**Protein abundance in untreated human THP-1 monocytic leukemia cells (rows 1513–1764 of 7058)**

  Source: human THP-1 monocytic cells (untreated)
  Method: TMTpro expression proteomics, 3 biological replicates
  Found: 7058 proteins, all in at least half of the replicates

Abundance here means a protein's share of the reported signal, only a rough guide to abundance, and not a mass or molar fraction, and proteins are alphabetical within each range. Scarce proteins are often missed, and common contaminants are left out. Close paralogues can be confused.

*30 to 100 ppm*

| gene | accession | description |
| --- | --- | --- |
| ABI1 | Q8IZP0 | Abl interactor 1 |
| ABR | Q12979 | Active breakpoint cluster region-related protein |
| ABRACL | Q9P1F3 | Costars family protein ABRACL |
| ACADS | P16219 | Short-chain specific acyl-CoA dehydrogenase, mitochondrial |
| ADAM10 | O14672 | Disintegrin and metalloproteinase domain-containing protein 10 |
| AK1 | P00568 | Adenylate kinase isoenzyme 1 |
| AK3 | Q9UIJ7 | GTP:AMP phosphotransferase AK3, mitochondrial |
| AKAP8 | O43823 | A-kinase anchor protein 8 |
| ALDH1B1 | P30837 | Aldehyde dehydrogenase X, mitochondrial |
| ANKRD17 | O75179 | Ankyrin repeat domain-containing protein 17 |
| ANLN | Q9NQW6 | Anillin |
| AP1G1 | O43747 | AP-1 complex subunit gamma-1 |
| AP1M1 | Q9BXS5 | AP-1 complex subunit mu-1 |
| AP3D1 | O14617 | AP-3 complex subunit delta-1 |
| AP3S1 | Q92572 | AP-3 complex subunit sigma-1 |
| ARF1 | P84077 | ADP-ribosylation factor 1 |
| ARFGAP1 | Q8N6T3 | ADP-ribosylation factor GTPase-activating protein 1 |
| ARFGAP2 | Q8N6H7 | ADP-ribosylation factor GTPase-activating protein 2 |
| ARFGAP3 | Q9NP61 | ADP-ribosylation factor GTPase-activating protein 3 |
| ARFGEF1 | Q9Y6D6 | Brefeldin A-inhibited guanine nucleotide-exchange protein 1 |
| ARHGAP15 | Q53QZ3 | Rho GTPase-activating protein 15 |
| ARMC6 | Q6NXE6 | Armadillo repeat-containing protein 6 |
| ASMTL | O95671 | Probable bifunctional dTTP/UTP pyrophosphatase/methyltransferase protein |
| ASPH | Q12797 | Aspartyl/asparaginyl beta-hydroxylase |
| ATP13A1 | Q9HD20 | Endoplasmic reticulum transmembrane helix translocase |
| ATP5F1D | P30049 | ATP synthase F(1) complex subunit delta, mitochondrial |
| ATP5MG | O75964 | ATP synthase F(0) complex subunit g, mitochondrial |
| ATP5MK | Q96IX5 | ATP synthase F(0) complex subunit k, mitochondrial |
| BCCIP | Q9P287 | BRCA2 and CDKN1A-interacting protein |
| BMS1 | Q14692 | Ribosome biogenesis protein BMS1 homolog |
| BOLA2 | Q9H3K6 | BolA-like protein 2 |
| BPNT1 | O95861 | 3'(2'),5'-bisphosphate nucleotidase 1 |
| BPNT2 | Q9NX62 | Golgi-resident adenosine 3',5'-bisphosphate 3'-phosphatase |
| BUD31 | P41223 | Protein BUD31 homolog |
| C1QBP | Q07021 | Complement component 1 Q subcomponent-binding protein, mitochondrial |
| CCDC47 | Q96A33 | PAT complex subunit CCDC47 |
| CD63 | P08962 | CD63 antigen |
| CDC123 | O75794 | Translation initiation factor eIF2 assembly protein |
| CDK12 | Q9NYV4 | Cyclin-dependent kinase 12 |
| CEBPA | P49715 | CCAAT/enhancer-binding protein alpha |
| CHAF1A | Q13111 | Chromatin assembly factor 1 subunit A |
| CIP2A | Q8TCG1 | Protein CIP2A |
| CLEC11A | Q9Y240 | C-type lectin domain family 11 member A |
| CLIP1 | P30622 | CAP-Gly domain-containing linker protein 1 |
| CLPB | Q9H078 | Mitochondrial disaggregase |
| COL1A1 | P02452 | Collagen alpha-1(I) chain |
| COPS3 | Q9UNS2 | COP9 signalosome complex subunit 3 |
| COPS5 | Q92905 | COP9 signalosome complex subunit 5 |
| COX5B | P10606 | Cytochrome c oxidase subunit 5B, mitochondrial |
| CPSF1 | Q10570 | Cleavage and polyadenylation specificity factor subunit 1 |
| CPSF2 | Q9P2I0 | Cleavage and polyadenylation specificity factor subunit 2 |
| CRABP1 | P29762 | Cellular retinoic acid-binding protein 1 |
| CRTAP | O75718 | Cartilage-associated protein |
| CSNK2A1 | P68400 | Casein kinase II subunit alpha |
| CSTF3 | Q12996 | Cleavage stimulation factor subunit 3 |
| DDX10 | Q13206 | Probable ATP-dependent RNA helicase DDX10 |
| DEF6 | Q9H4E7 | Differentially expressed in FDCP 6 homolog |
| DGKZ | Q13574 | Diacylglycerol kinase zeta |
| DHX29 | Q7Z478 | ATP-dependent RNA helicase DHX29 |
| DNPEP | Q9ULA0 | Aspartyl aminopeptidase |
| DOCK2 | Q92608 | Dedicator of cytokinesis protein 2 |
| DUS3L | Q96G46 | tRNA-dihydrouridine(47) synthase [NAD(P)(+)]-like |
| ECI1 | P42126 | Enoyl-CoA delta isomerase 1, mitochondrial |
| EDC3 | Q96F86 | Enhancer of mRNA-decapping protein 3 |
| EHMT1 | Q9H9B1 | Histone-lysine N-methyltransferase EHMT1 |
| EIF2B1 | Q14232 | Translation initiation factor eIF2B subunit alpha |
| EIF2B3 | Q9NR50 | Translation initiation factor eIF2B subunit gamma |
| EIF4A2 | Q14240 | Eukaryotic initiation factor 4A-II |
| ELOVL1 | Q9BW60 | Very long chain fatty acid elongase 1 |
| ENOPH1 | Q9UHY7 | Enolase-phosphatase E1 |
| ERGIC3 | Q9Y282 | Endoplasmic reticulum-Golgi intermediate compartment protein 3 |
| ERH | P84090 | Enhancer of rudimentary homolog |
| ETHE1 | O95571 | Persulfide dioxygenase ETHE1, mitochondrial |
| FAF1 | Q9UNN5 | FAS-associated factor 1 |
| FAM120A | Q9NZB2 | Constitutive coactivator of PPAR-gamma-like protein 1 |
| FLOT2 | Q14254 | Flotillin-2 |
| FMR1 | Q06787 | Fragile X messenger ribonucleoprotein 1 |
| FRG1 | Q14331 | Protein FRG1 |
| GATM | P50440 | Glycine amidinotransferase, mitochondrial |
| GLA | P06280 | Alpha-galactosidase A |
| GMPPA | Q96IJ6 | Mannose-1-phosphate guanylyltransferase regulatory subunit alpha |
| GNG5 | P63218 | Guanine nucleotide-binding protein G(I)/G(S)/G(O) subunit gamma-5 |
| GOSR1 | O95249 | Golgi SNAP receptor complex member 1 |
| GPX4 | P36969 | Phospholipid hydroperoxide glutathione peroxidase GPX4 |
| GSTM3 | P21266 | Glutathione S-transferase Mu 3 |
| GTSF1 | Q8WW33 | Gametocyte-specific factor 1 |
| GYG1 | P46976 | Glycogenin-1 |
| GYS1 | P13807 | Glycogen [starch] synthase, muscle |
| H3Y2 | P0DPK5 | Histone H3.X |
| HGS | O14964 | Hepatocyte growth factor-regulated tyrosine kinase substrate |
| HIBCH | Q6NVY1 | 3-hydroxyisobutyryl-CoA hydrolase, mitochondrial |
| HLA-C | P10321 | HLA class I histocompatibility antigen, C alpha chain |
| HMGN4 | O00479 | High mobility group nucleosome-binding domain-containing protein 4 |
| HNMT | P50135 | Histamine N-methyltransferase |
| HNRNPH2 | P55795 | Heterogeneous nuclear ribonucleoprotein H2 |
| IDI1 | Q13907 | Isopentenyl-diphosphate Delta-isomerase 1 |
| IFI35 | P80217 | Interferon-induced 35 kDa protein |
| INTS12 | Q96CB8 | Integrator complex subunit 12 |
| ISG20L2 | Q9H9L3 | Interferon-stimulated 20 kDa exonuclease-like 2 |
| ITPR1 | Q14643 | Inositol 1,4,5-trisphosphate-gated calcium channel ITPR1 |
| JMJD1C | Q15652 | Probable JmjC domain-containing histone demethylation protein 2C |
| KRR1 | Q13601 | KRR1 small subunit processome component homolog |
| LIMS1 | P48059 | LIM and senescent cell antigen-like-containing domain protein 1 |
| LLPH | Q9BRT6 | Protein LLP homolog |
| LRRC47 | Q8N1G4 | Leucine-rich repeat-containing protein 47 |
| LSM12 | Q3MHD2 | Protein LSM12 |
| LSM5 | Q9Y4Y9 | U6 snRNA-associated Sm-like protein LSm5 |
| LYPLA2 | O95372 | Acyl-protein thioesterase 2 |
| LYZ | P61626 | Lysozyme C |
| MAGEB2 | O15479 | Melanoma-associated antigen B2 |
| MAP2K1 | Q02750 | Dual specificity mitogen-activated protein kinase kinase 1 |
| MAPK14 | Q16539 | Mitogen-activated protein kinase 14 |
| MAPRE2 | Q15555 | Microtubule-associated protein RP/EB family member 2 |
| MCTS1 | Q9ULC4 | Malignant T-cell-amplified sequence 1 |
| MEMO1 | Q9Y316 | Protein MEMO1 |
| MESD | Q14696 | LRP chaperone MESD |
| MFAP1 | P55081 | Microfibrillar-associated protein 1 |
| MPST | P25325 | 3-mercaptopyruvate sulfurtransferase |
| MRE11 | P49959 | Double-strand break repair protein MRE11 |
| MRPL16 | Q9NX20 | Large ribosomal subunit protein uL16m |
| MRPS18A | Q9NVS2 | Large ribosomal subunit protein mL66 |
| MRTO4 | Q9UKD2 | mRNA turnover protein 4 homolog |
| MT1F | P04733 | Metallothionein-1F |
| MTCH2 | Q9Y6C9 | Mitochondrial carrier homolog 2 |
| MYBBP1A | Q9BQG0 | Myb-binding protein 1A |
| MYG1 | Q9HB07 | MYG1 exonuclease |
| NACA | E9PAV3 | Nascent polypeptide-associated complex subunit alpha, muscle-specific form |
| NAE1 | Q13564 | NEDD8-activating enzyme E1 regulatory subunit |
| NAMPT | P43490 | Nicotinamide phosphoribosyltransferase |
| NAPG | Q99747 | Gamma-soluble NSF attachment protein |
| NDUFA7 | O95182 | NADH dehydrogenase [ubiquinone] 1 alpha subcomplex subunit 7 |
| NIPBL | Q6KC79 | Nipped-B-like protein |
| NOL11 | Q9H8H0 | Nucleolar protein 11 |
| NOL7 | Q9UMY1 | U3 small nucleolar RNA-associated protein NOL7 |
| NPLOC4 | Q8TAT6 | Nuclear protein localization protein 4 homolog |
| NT5DC1 | Q5TFE4 | 5'-nucleotidase domain-containing protein 1 |
| NUDCD1 | Q96RS6 | NudC domain-containing protein 1 |
| NUP37 | Q8NFH4 | Nucleoporin Nup37 |
| NUP62 | P37198 | Nuclear pore glycoprotein p62 |
| NUP88 | Q99567 | Nuclear pore complex protein Nup88 |
| NUSAP1 | Q9BXS6 | Nucleolar and spindle-associated protein 1 |
| OGFOD1 | Q8N543 | Prolyl 3-hydroxylase OGFOD1 |
| OSTF1 | Q92882 | Osteoclast-stimulating factor 1 |
| OTUB1 | Q96FW1 | Ubiquitin thioesterase OTUB1 |
| PAF1 | Q8N7H5 | RNA polymerase II-associated factor 1 homolog |
| PAPOLA | P51003 | Poly(A) polymerase alpha |
| PDCD5 | O14737 | Programmed cell death protein 5 |
| PES1 | O00541 | Pescadillo homolog |
| PGM1 | P36871 | Phosphoglucomutase-1 |
| PHF3 | Q92576 | PHD finger protein 3 |
| PLAA | Q9Y263 | Phospholipase A-2-activating protein |
| PLCB2 | Q00722 | 1-phosphatidylinositol 4,5-bisphosphate phosphodiesterase beta-2 |
| PMPCB | O75439 | Mitochondrial-processing peptidase subunit beta |
| POR | P16435 | NADPH--cytochrome P450 reductase |
| PPAN | Q9NQ55 | Suppressor of SWI4 1 homolog |
| PPIL4 | Q8WUA2 | Peptidyl-prolyl cis-trans isomerase-like 4 |
| PREX1 | Q8TCU6 | Phosphatidylinositol 3,4,5-trisphosphate-dependent Rac exchanger 1 protein |
| PRKACA | P17612 | cAMP-dependent protein kinase catalytic subunit alpha |
| PRP4K | Q13523 | Serine/threonine-protein kinase PRP4 homolog |
| PSMB9 | P28065 | Proteasome subunit beta type-9 |
| PSMG2 | Q969U7 | Proteasome assembly chaperone 2 |
| PTPN1 | P18031 | Tyrosine-protein phosphatase non-receptor type 1 |
| PTPRC | P08575 | Receptor-type tyrosine-protein phosphatase C |
| PUM3 | Q15397 | Pumilio homolog 3 |
| PURA | Q00577 | Transcriptional activator protein Pur-alpha |
| PYCR1 | P32322 | Pyrroline-5-carboxylate reductase 1, mitochondrial |
| PYGB | P11216 | Glycogen phosphorylase, brain form |
| PYM1 | Q9BRP8 | Partner of Y14 and mago |
| QRSL1 | Q9H0R6 | Glutamyl-tRNA(Gln) amidotransferase subunit A, mitochondrial |
| RAB10 | P61026 | Ras-related protein Rab-10 |
| RAB27A | P51159 | Ras-related protein Rab-27A |
| RAB35 | Q15286 | Ras-related protein Rab-35 |
| RAB3GAP2 | Q9H2M9 | Rab3 GTPase-activating protein non-catalytic subunit |
| RAB5B | P61020 | Ras-related protein Rab-5B |
| RBBP6 | Q7Z6E9 | E3 ubiquitin-protein ligase RBBP6 |
| RBIS | Q8N0T1 | Ribosomal biogenesis factor |
| RBM10 | P98175 | RNA-binding protein 10 |
| RBM12 | Q9NTZ6 | RNA-binding protein 12 |
| RBM22 | Q9NW64 | Pre-mRNA-splicing factor RBM22 |
| RBM8A | Q9Y5S9 | RNA-binding protein 8A |
| RBX1 | P62877 | E3 ubiquitin-protein ligase RBX1 |
| RELA | Q04206 | Transcription factor p65 |
| RGS10 | O43665 | Regulator of G-protein signaling 10 |
| RIDA | P52758 | 2-iminobutanoate/2-iminopropanoate deaminase |
| RING1 | Q06587 | E3 ubiquitin-protein ligase RING1 |
| RNF213 | Q63HN8 | E3 ubiquitin-protein ligase RNF213 |
| RNMT | O43148 | mRNA cap guanine-N(7) methyltransferase |
| RPLP1 | P05386 | Large ribosomal subunit protein P1 |
| RPS4Y1 | P22090 | Small ribosomal subunit protein eS4, Y isoform 1 |
| RRP1 | P56182 | Ribosomal RNA processing protein 1 homolog A |
| RSU1 | Q15404 | Ras suppressor protein 1 |
| RTN4 | Q9NQC3 | Reticulon-4 |
| SEC16A | O15027 | Protein transport protein Sec16A |
| SEC23B | Q15437 | Protein transport protein Sec23B |
| SEC61B | P60468 | Protein transport protein Sec61 subunit beta |
| SEC63 | Q9UGP8 | Translocation protein SEC63 homolog |
| SERF2 | P84101 | Small EDRK-rich factor 2 |
| SF3B4 | Q15427 | Splicing factor 3B subunit 4 |
| SFXN1 | Q9H9B4 | Sideroflexin-1 |
| SHTN1 | A0MZ66 | Shootin-1 |
| SIN3A | Q96ST3 | Paired amphipathic helix protein Sin3a |
| SLC4A1AP | Q9BWU0 | Kanadaptin |
| SMAP | O00193 | Small acidic protein |
| SMARCE1 | Q969G3 | SWI/SNF-related matrix-associated actin-dependent regulator of chromatin subfamily E member 1 |
| SMS | P52788 | Spermine synthase |
| SNAP23 | O00161 | Synaptosomal-associated protein 23 |
| SNAP29 | O95721 | Synaptosomal-associated protein 29 |
| SNRPE | P62304 | Small nuclear ribonucleoprotein E |
| SPCS2 | Q15005 | Signal peptidase complex subunit 2 |
| SPR | P35270 | Sepiapterin reductase |
| SRFBP1 | Q8NEF9 | Serum response factor-binding protein 1 |
| SRGN | P10124 | Serglycin |
| SRM | P19623 | Spermidine synthase |
| STAT3 | P40763 | Signal transducer and activator of transcription 3 |
| STAU2 | Q9NUL3 | Double-stranded RNA-binding protein Staufen homolog 2 |
| STIM1 | Q13586 | Stromal interaction molecule 1 |
| STOM | P27105 | Stomatin |
| STX7 | O15400 | Syntaxin-7 |
| SYNGR2 | O43760 | Synaptogyrin-2 |
| TAP1 | Q03518 | Antigen peptide transporter 1 |
| TBL2 | Q9Y4P3 | Transducin beta-like protein 2 |
| TLE4 | Q04727 | Transducin-like enhancer protein 4 |
| TMT1B | Q6UX53 | Thiol S-methyltransferase TMT1B |
| TMX3 | Q96JJ7 | Protein disulfide-isomerase TMX3 |
| TNS3 | Q68CZ2 | Tensin-3 |
| TOE1 | Q96GM8 | Target of EGR1 protein 1 |
| TRA2B | P62995 | Transformer-2 protein homolog beta |
| TRIP6 | Q15654 | Thyroid receptor-interacting protein 6 |
| TXNDC12 | O95881 | Thioredoxin domain-containing protein 12 |
| TXNRD2 | Q9NNW7 | Thioredoxin reductase 2, mitochondrial |
| TYMP | P19971 | Thymidine phosphorylase |
| UBA3 | Q8TBC4 | NEDD8-activating enzyme E1 catalytic subunit |
| UBE2D3 | P61077 | Ubiquitin-conjugating enzyme E2 D3 |
| UBE3A | Q05086 | Ubiquitin-protein ligase E3A |
| USP4 | Q13107 | Ubiquitin carboxyl-terminal hydrolase 4 |
| UTP14A | Q9BVJ6 | U3 small nucleolar RNA-associated protein 14 homolog A |
| VCPIP1 | Q96JH7 | Deubiquitinating protein VCPIP1 |
| VLDLR | P98155 | Very low-density lipoprotein receptor |
| VRK1 | Q99986 | Serine/threonine-protein kinase VRK1 |
| WDR5 | P61964 | WD repeat-containing protein 5 |
| WDR91 | A4D1P6 | WD repeat-containing protein 91 |
| WIPF1 | O43516 | WAS/WASL-interacting protein family member 1 |
| WNK1 | Q9H4A3 | Serine/threonine-protein kinase WNK1 |
| XRCC1 | P18887 | DNA repair protein XRCC1 |
| XRCC4 | Q13426 | DNA repair protein XRCC4 |
| YARS2 | Q9Y2Z4 | Tyrosine--tRNA ligase, mitochondrial |
| YTHDF2 | Q9Y5A9 | YTH domain-containing family protein 2 |
| YY1 | P25490 | Transcriptional repressor protein YY1 |
| ZC3H14 | Q6PJT7 | Zinc finger CCCH domain-containing protein 14 |
| ZMAT2 | Q96NC0 | Zinc finger matrin-type protein 2 |
| ZNF622 | Q969S3 | Cytoplasmic 60S subunit biogenesis factor ZNF622 |
| ZNF706 | Q9Y5V0 | Zinc finger protein 706 |